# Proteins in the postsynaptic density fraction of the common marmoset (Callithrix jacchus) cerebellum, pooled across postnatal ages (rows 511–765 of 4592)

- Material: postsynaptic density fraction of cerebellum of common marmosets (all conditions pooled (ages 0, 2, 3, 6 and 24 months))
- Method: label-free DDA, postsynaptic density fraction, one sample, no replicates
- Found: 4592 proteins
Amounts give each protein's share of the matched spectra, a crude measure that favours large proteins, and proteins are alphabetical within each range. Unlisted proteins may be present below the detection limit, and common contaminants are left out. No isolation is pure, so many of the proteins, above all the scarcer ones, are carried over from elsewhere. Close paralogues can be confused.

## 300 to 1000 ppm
Id,Protein
gi1060933510,BTB/POZ domain-containing protein KCTD12 isoform X1
gi1060933514,LIM domain only protein 7 isoform X1
gi1060935017,talin-1 isoform X1
gi1060935456,FK506-binding protein 15 isoform X1
gi1060936357,protein transport protein Sec16A isoform X2
gi1060936538,LOW QUALITY PROTEIN: protein-methionine sulfoxide oxidase MICAL3
gi1060936713,mitogen-activated protein kinase 1
gi1060940928,LOW QUALITY PROTEIN: reticulon-1
gi1060941571,pleckstrin homology-like domain family B member 1 isoform X1
gi1060941638,histone H2AX
gi1060943239,caprin-1
gi1060946011,ADP-ribosylation factor-like protein 6-interacting protein 1 isoform X1
gi1060946773,calcium/calmodulin-dependent protein kinase type II subunit gamma isoform X1
gi1060950908,LOW QUALITY PROTEIN: neurexin-1
gi1060952789,microtubule-associated protein RP/EB family member 3 isoform X1
gi1060955456,golgin subfamily B member 1 isoform X1
gi1060956564,"2,4-dienoyl-CoA reductase, mitochondrial"
gi1060956882,protein scribble homolog
gi1060958455,inactive phospholipase C-like protein 2 isoform X1
gi1060961839,centrosomal protein of 170 kDa isoform X1
gi1060962202,"LOW QUALITY PROTEIN: delphilin, partial"
gi1060963262,LOW QUALITY PROTEIN: transcriptional activator protein Pur-alpha
gi1060966993,LOW QUALITY PROTEIN: MTSS1-like protein
gi1060968501,cadherin-15
gi1060971006,60S ribosomal protein L28 isoform X1
gi1060971792,AP-2 complex subunit alpha-1 isoform X2
gi1060972295,"LOW QUALITY PROTEIN: far upstream element-binding protein 2, partial"
gi1060973103,ELAV-like protein 3 isoform X1
gi1060985744,LOW QUALITY PROTEIN: disheveled-associated activator of morphogenesis 2
gi1060987886,tyrosine-protein kinase Fyn isoform X1
gi1060992804,proto-oncogene tyrosine-protein kinase Src isoform X1
gi1060992918,ral GTPase-activating protein subunit beta isoform X1
gi1060995112,sodium/potassium-transporting ATPase subunit beta-2
gi1060995948,microtubule-associated protein tau
gi1060997083,ARF GTPase-activating protein GIT1
gi1061000867,serine/threonine-protein kinase DCLK1
gi1061006889,mitochondrial fission factor isoform X6
gi1061010856,disks large-associated protein 3
gi1061013227,engulfment and cell motility protein 1 isoform X1
gi1061018640,"serine/threonine-protein phosphatase PGAM5, mitochondrial isoform X1"
gi1061018783,LOW QUALITY PROTEIN: citron Rho-interacting kinase
gi1061019830,dedicator of cytokinesis protein 11 isoform X2
gi1061020807,emerin
gi1061020821,60S ribosomal protein L10 isoform X2
gi296189680,guanine nucleotide-binding protein G(q) subunit alpha
gi296190209,"stomatin-like protein 2, mitochondrial isoform X2"
gi296190473,protein NipSnap homolog 3A isoform X1
gi296191331,"tricarboxylate transport protein, mitochondrial"
gi296191481,guanine nucleotide-binding protein G(z) subunit alpha
gi296191727,14-3-3 protein eta
gi296191904,mitochondrial import receptor subunit TOM22 homolog
gi296192935,NADH dehydrogenase [ubiquinone] 1 alpha subcomplex subunit 2 isoform X2
gi296193157,dihydropyrimidinase-related protein 3 isoform X1
gi296193561,clathrin light chain B isoform X2
gi296194616,"NADH dehydrogenase [ubiquinone] iron-sulfur protein 4, mitochondrial isoform X1"
gi296195612,heat shock 70 kDa protein 4L
gi296197240,histone H1.2
gi296197873,40S ribosomal protein S18
gi296198815,E3 UFM1-protein ligase 1
gi296200012,isocitrate dehydrogenase
gi296202480,leucine-rich repeat-containing protein 59
gi296202645,importin subunit beta-1
gi296203664,heat shock protein 105 kDa isoform X1
gi296204448,metaxin-2 isoform X1
gi296204797,voltage-dependent L-type calcium channel subunit beta-4 isoform X1
gi296204889,"aspartate--tRNA ligase, cytoplasmic"
gi296205151,splicing factor 3B subunit 1 isoform X1
gi296206102,rab GDP dissociation inhibitor beta isoform X1
gi296206333,abl interactor 1 isoform X1
gi296206714,40S ribosomal protein S11-like
gi296206873,LOW QUALITY PROTEIN: E3 ubiquitin-protein ligase UBR4
gi296207491,thyroid hormone receptor-associated protein 3
gi296207566,NADH dehydrogenase [ubiquinone] iron-sulfur protein 5
gi296208629,"lipoamide acyltransferase component of branched-chain alpha-keto acid dehydrogenase complex, mitochondrial"
gi296208831,"ATP synthase F(0) complex subunit B1, mitochondrial"
gi296209836,guanine nucleotide-binding protein G(i) subunit alpha-1 isoform X1
gi296209892,reelin isoform X1
gi296210072,F-actin-capping protein subunit alpha-2 isoform X2
gi296210617,60S ribosomal protein L32
gi296210683,LOW QUALITY PROTEIN: filamin-C
gi296212130,dynactin subunit 2 isoform X3
gi296212726,endoplasmin
gi296212765,DCC-interacting protein 13-beta isoform X1
gi296213817,protein disulfide-isomerase A3
gi296213934,myelin expression factor 2 isoform X3
gi296214170,regulator of microtubule dynamics protein 3 isoform X2
gi296214261,"actin, alpha cardiac muscle 1"
gi296215012,UPF0568 protein C14orf166 homolog isoform X1
gi296217393,tripartite motif-containing protein 3 isoform X1
gi296217690,"ATP synthase subunit beta, mitochondrial"
gi296218505,elongation factor 1-gamma
gi296218531,heterogeneous nuclear ribonucleoprotein U-like protein 2 isoform X1
gi296218619,stress-induced-phosphoprotein 1
gi296220411,"calcium uniporter protein, mitochondrial isoform X1"
gi296220643,CDGSH iron-sulfur domain-containing protein 1
gi296221101,alpha-centractin
gi296221801,leucine-rich repeat LGI family member 3
gi296221886,"calcium uptake protein 3, mitochondrial isoform X1"
gi296222312,myosin regulatory light polypeptide 9 isoform X1
gi296222447,cadherin-2 isoform X1
gi296223698,actin-related protein 2 isoform X2
gi296225987,dolichyl-diphosphooligosaccharide--protein glycosyltransferase subunit 1
gi296226469,V-type proton ATPase subunit H isoform X1
gi296226731,ganglioside-induced differentiation-associated protein 1
gi296227008,60S ribosomal protein L8 isoform X2
gi296227221,WASH complex subunit strumpellin isoform X1
gi296227235,NADH dehydrogenase [ubiquinone] 1 beta subcomplex subunit 9
gi296228295,cytoplasmic dynein 1 light intermediate chain 1
gi296230307,protein enabled homolog isoform X6
gi296230448,NADH-cytochrome b5 reductase 1
gi296230968,exocyst complex component 8
gi296231003,vacuolar protein sorting-associated protein 35
gi296231010,dnaJ homolog subfamily A member 2
gi296231541,splicing factor 3B subunit 3
gi296233039,peroxiredoxin-2
gi296234321,liprin-alpha-3 isoform X1
gi296234343,60S ribosomal protein L13a isoform X1
gi296235090,MAP7 domain-containing protein 2 isoform X7
gi296235150,"pyruvate dehydrogenase kinase, isozyme 3 isoform X1"
gi296235560,3-hydroxyacyl-CoA dehydrogenase type-2
gi296235743,UDP-N-acetylglucosamine--peptide N-acetylglucosaminyltransferase 110 kDa subunit isoform X1
gi390459074,actin-related protein 2/3 complex subunit 1A isoform X2
gi390462649,40S ribosomal protein S7
gi390464779,lanC-like protein 1 isoform X1
gi390466050,plasminogen activator inhibitor 1 RNA-binding protein isoform X1
gi390469996,NADH dehydrogenase [ubiquinone] 1 subunit C2
gi390474166,LOW QUALITY PROTEIN: E3 SUMO-protein ligase RanBP2
gi390475397,"LOW QUALITY PROTEIN: acyl-CoA dehydrogenase family member 9, mitochondrial"
gi390476743,interleukin enhancer-binding factor 2 isoform X1
gi390479205,60S ribosomal protein L18
gi532210711,ATP-citrate synthase isoform 1
gi532214691,disco-interacting protein 2 homolog A isoform a
gi532215997,drebrin-like protein isoform b
gi532270696,metabotropic glutamate receptor 4 isoform 1 precursor
gi532272836,rho-related GTP-binding protein RhoG precursor
gi532274394,CAP-Gly domain-containing linker protein 2 isoform 1
gi532275886,excitatory amino acid transporter 2 isoform 1
gi532283588,dnaJ homolog subfamily C member 13
gi532284120,"membrane-associated guanylate kinase, WW and PDZ domain-containing protein 2"
gi532285020,protein RUFY3 isoform 1
gi532285144,eukaryotic translation initiation factor 4 gamma 3 isoform 1
gi532291130,diacylglycerol kinase zeta isoform 1
gi532292032,neurocan core protein precursor
gi532292138,L-lactate dehydrogenase B chain
gi532332589,coatomer subunit alpha isoform 1
gi532332611,"monofunctional C1-tetrahydrofolate synthase, mitochondrial isoform 1 precursor"
gi532344923,14-3-3 protein gamma
gi532348827,protein PRRC2A
gi532437503,EH domain-containing protein 2
gi532440141,protein argonaute-2 isoform 1
gi532441105,voltage-gated potassium channel subunit beta-2 isoform 1
gi532442063,AP-1 complex subunit beta-1 isoform a
gi532447561,translational activator GCN1
gi532448217,"dynein light chain 2, cytoplasmic"
gi532450113,annexin A6 isoform 1
gi532451091,fragile X mental retardation syndrome-related protein 1 isoform b
gi532452005,protein flightless-1 homolog isoform 1
gi532501852,coronin-1B
gi532502453,carbonic anhydrase 4 precursor
gi532503413,"very long-chain specific acyl-CoA dehydrogenase, mitochondrial isoform 1 precursor"
gi532507707,eukaryotic initiation factor 4A-III
gi532510940,inositol-trisphosphate 3-kinase A
gi532512090,TOM1-like protein 2 isoform 3
gi532512390,rabphilin-3A isoform 1
gi532513076,immunoglobulin superfamily member 21 precursor
gi532513324,proliferation-associated protein 2G4
gi532513622,"succinate-semialdehyde dehydrogenase, mitochondrial isoform 2 precursor"
gi532515314,tropomyosin alpha-4 chain isoform 1
gi532515500,adenylyl cyclase-associated protein 1
gi532516532,catenin alpha-1
gi532516884,calcium-dependent secretion activator 2 isoform c
gi532516978,fragile X mental retardation protein 1 isoform ISO9
gi532517140,phenylalanine--tRNA ligase alpha subunit
gi532517424,NAD-dependent protein deacetylase sirtuin-2 isoform 1
gi532517870,40S ribosomal protein S9
gi532518664,coronin-2B isoform 1
gi532518822,calmin
gi532519102,EF-hand domain-containing protein D2
gi532519604,"4-aminobutyrate aminotransferase, mitochondrial precursor"
gi532519738,myc box-dependent-interacting protein 1 isoform 1
gi532520188,ADP/ATP translocase 1
gi532521304,synaptotagmin-2
gi532521934,programmed cell death 6-interacting protein isoform 1
gi532523116,succinyl-CoA ligase
gi532523426,ataxin-2-like protein isoform A
gi532523698,MAP7 domain-containing protein 1
gi532523744,EH domain-binding protein 1 isoform 1
gi532523784,60S ribosomal protein L13 isoform 1
gi532523860,sterile alpha and TIR motif-containing protein 1 precursor
gi532524196,CCR4-NOT transcription complex subunit 1 isoform a
gi532524672,cofilin-1
gi675637929,endophilin-A1 isoform X1
gi675639363,protein SCAI isoform X1
gi675642346,guanine nucleotide-binding protein G(I)/G(S)/G(T) subunit beta-2
gi675643546,transcription elongation regulator 1 isoform X1
gi675649043,ras GTPase-activating protein-binding protein 2
gi675650188,WD repeat-containing protein 1
gi675651692,gamma-aminobutyric acid type B receptor subunit 1
gi675652340,60S ribosomal protein L10a
gi675655755,casein kinase II subunit alpha isoform X1
gi675656437,beta-soluble NSF attachment protein isoform X1
gi675656744,ganglioside-induced differentiation-associated protein 1-like 1
gi675657292,guanine nucleotide-binding protein G(s) subunit alpha isoforms XLas isoform X1
gi675657475,elongation factor 1-alpha 2
gi675657675,platelet-activating factor acetylhydrolase IB subunit alpha
gi675657752,pre-mRNA-processing-splicing factor 8
gi675659604,mitochondrial Rho GTPase 1 isoform X2
gi675661236,"ATP synthase subunit d, mitochondrial isoform X1"
gi675661885,paraspeckle component 1
gi675662040,APC membrane recruitment protein 2 isoform X1
gi675663845,cytoplasmic dynein 1 intermediate chain 2 isoform X8
gi675665700,actin-related protein 2/3 complex subunit 2 isoform X1
gi675672275,ras-related protein Ral-A
gi675672416,transcriptional activator protein Pur-beta
gi675674886,"single-stranded DNA-binding protein, mitochondrial isoform X2"
gi675677637,triosephosphate isomerase
gi675678469,dynamin-1-like protein isoform X8
gi675679040,LIM domain and actin-binding protein 1 isoform X1
gi675681918,plasma membrane calcium-transporting ATPase 1 isoform X1
gi675685138,tropomyosin alpha-1 chain isoform X11
gi675687221,LOW QUALITY PROTEIN: heat shock protein HSP 90-beta-like
gi675687504,EH domain-containing protein 4
gi675690601,nesprin-2
gi675693059,kinesin light chain 1 isoform X21
gi675694591,NLR family member X1
gi675697291,caseinolytic peptidase B protein homolog isoform X2
gi675698665,40S ribosomal protein S13
gi675704849,TBC1 domain family member 24 isoform X1
gi675705692,"dnaJ homolog subfamily A member 3, mitochondrial isoform X1"
gi675707122,eukaryotic translation initiation factor 3 subunit C isoform X1
gi675707324,major vault protein isoform X2
gi675709637,"transcription factor A, mitochondrial"
gi675710932,sideroflexin-3
gi675713109,kelch repeat and BTB domain-containing protein 11
gi675714664,erlin-2
gi675720865,rab11 family-interacting protein 5 isoform X1
gi675721349,CB1 cannabinoid receptor-interacting protein 1 isoform X1
gi675724464,visinin-like protein 1
gi675726459,disks large homolog 1 isoform X6
gi675731035,MICOS complex subunit MIC25 isoform X1
gi675740399,DNA topoisomerase 2-beta isoform X1
gi675742868,sorting nexin-27 isoform X1
gi675742900,tudor and KH domain-containing protein
gi675746367,protein PRRC2C isoform X1
gi675747263,mitochondrial amidoxime reducing component 2 isoform X1
gi675748513,cysteine and glycine-rich protein 1
gi675752514,AP-1 complex subunit gamma-1 isoform X1
gi675755835,double-stranded RNA-specific editase 1 isoform X1
gi675757196,calmodulin-regulated spectrin-associated protein 3 isoform X1
gi675759204,SURP and G-patch domain-containing protein 2 isoform X1
gi675766351,probable ubiquitin carboxyl-terminal hydrolase FAF-X isoform X2
gi675766444,amine oxidase [flavin-containing] A
gi675768055,phosphoglycerate kinase 1
gi675770995,rab GDP dissociation inhibitor alpha
gi722490420,cytochrome c oxidase subunit II (mitochondrion)